## Homo sapiens Butyrophilin-like protein 8 (BTNL8) [Q6UX41]

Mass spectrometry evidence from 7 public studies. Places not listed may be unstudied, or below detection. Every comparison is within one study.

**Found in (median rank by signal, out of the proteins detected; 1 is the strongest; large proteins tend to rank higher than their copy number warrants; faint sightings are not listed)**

- NT2-D1 cells [#1500 of 4800 (1 study)]
- metastatic pancreatic ductal adenocarcinoma tumor [#1900 of 7000 (1 study)]
- intestinal organoid monolayers (Homo sapiens with microbial community) [#2800 of 6300 (1 study)]
- jejunal enterocytes [#3000 of 6200 (1 study)]
- jejunal mucosa [#3600 of 6400 (1 study)]

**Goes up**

- differentiated epithelial cells of human colon organoids grown in vitro vs stem cells of human colon organoids grown in vitro; differentiated cells vs stem cells: 2× (n=3)
- human jejunal enteroids derived from adult stem cells; apical-out suspension culture vs Matrigel culture, both in differentiation medium for 6 days: 19× (n=4)

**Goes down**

- human Caco-2 cells; TNFa-mix vs untreated: quantified only in untreated (n=6)
- extracellular vesicles isolated from the interstitium of human colon tissue; colon tumour vs non-tumour mucosa: 4.5× (n=10)